Schizosaccharomyces pombe egd2 (Nascent polypeptide-associated complex subunit alpha)

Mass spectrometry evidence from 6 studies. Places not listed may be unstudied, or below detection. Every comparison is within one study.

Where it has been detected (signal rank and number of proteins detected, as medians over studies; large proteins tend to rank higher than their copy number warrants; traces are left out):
- cultured cells: no. 87 of 1800 (4 studies, 65 to 110)

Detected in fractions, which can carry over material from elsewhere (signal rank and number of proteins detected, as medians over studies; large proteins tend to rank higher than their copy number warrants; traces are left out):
- cultured cells, culture medium: no. 92 of 2800 (1 study)

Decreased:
- Schizosaccharomyces pombe whole-cell lysates | phosphate-free medium for 4 h vs before starvation | 1.3-fold
- Schizosaccharomyces pombe whole-cell lysates | phosphate-free medium for 8 h vs before starvation | 1.9-fold
- Schizosaccharomyces pombe whole-cell lysates | phosphate-free medium for 12 h vs before starvation | 2.3-fold
- Schizosaccharomyces pombe whole-cell lysates | phosphate-free medium for 24 h vs before starvation | 2.7-fold
- culture medium of Schizosaccharomyces pombe cells grown in defined synthetic medium for 12 h | phosphate starvation for 12 h vs phosphate-replete medium | 2.1-fold (n=3)